## PA14_16840 – Putative lipoprotein in Pseudomonas aeruginosa [A0A0H2ZES8]

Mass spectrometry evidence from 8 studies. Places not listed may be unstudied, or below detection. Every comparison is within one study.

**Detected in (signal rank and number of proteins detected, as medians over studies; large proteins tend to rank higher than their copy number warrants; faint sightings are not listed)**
pellicle biofilm	#660 of 1800 (1 study)
cultured cells	#790 of 2400 (7 studies, 320 to 1100)

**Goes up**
3 h vs 1 h of growth, in Pseudomonas aeruginosa PA14 liquid cultures: 1.6× (n=4)
10 h vs 1 h of growth, in Pseudomonas aeruginosa PA14 liquid cultures: 1.6× (n=4)

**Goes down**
nutrient-replete growth vs 48 h nitrogen starvation, in Pseudomonas aeruginosa UCBPP-PA14 cells in MOPS minimal medium: 2.6× (n=4)